## Chlorocebus sabaeus TCOF1 Treacle ribosome biogenesis factor 1 [A0A0D9RGL9]

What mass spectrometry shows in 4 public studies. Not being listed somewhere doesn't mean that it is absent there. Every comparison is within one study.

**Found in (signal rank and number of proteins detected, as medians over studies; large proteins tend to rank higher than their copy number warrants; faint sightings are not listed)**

- Vero E6 cells (Chlorocebus sabaeus with Severe acute respiratory syndrome coronavirus 2)	rank 320 of 4400 (3 studies, 150 to 1100)
- Vero E6 cells	rank 450 of 5100 (2 studies, 150 to 750)
- COS-7 cells	rank 1400 of 7900 (1 study)